HUB1 Ubiquitin-like modifier HUB1 in Saccharomyces cerevisiae

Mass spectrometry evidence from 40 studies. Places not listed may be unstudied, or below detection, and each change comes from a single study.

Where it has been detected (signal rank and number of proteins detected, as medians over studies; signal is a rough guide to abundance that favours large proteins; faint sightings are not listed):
- colonies [#910 of 2500 (1 study)]
- cultured cells [#1600 of 3500 (37 studies, middle half 1300 to 2000)]

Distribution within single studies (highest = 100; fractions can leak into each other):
- fractions of cultured cells: 30 kDa filter retentate 100, 50 kDa filter retentate 52, 100 kDa filter retentate 36
- fractions of cultured cells: cytosol 100, 3,000 g pellet 32, 1,000 g pellet 26, 6,000 g pellet 19, down to 24,000 g pellet 15

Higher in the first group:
- clarified lysate of Saccharomyces cerevisiae BY4742 cells from log-phase culture; desiccated and rehydrated soluble fraction vs total lysate: 1.8x (n=3)
- haploid Saccharomyces cerevisiae cells grown in SCD medium; prior heat shock vs no heat shock, 1 h glucose starvation: 2.3x (n=4)

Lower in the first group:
- Saccharomyces cerevisiae W303-derived yeast cells; pho81 deletion vs wild type, both under phosphate starvation: 1.7x (n=3)
- Saccharomyces cerevisiae W303-derived yeast cells; atg13 pho81 double deletion vs wild type, both under phosphate starvation: 1.6x (n=3)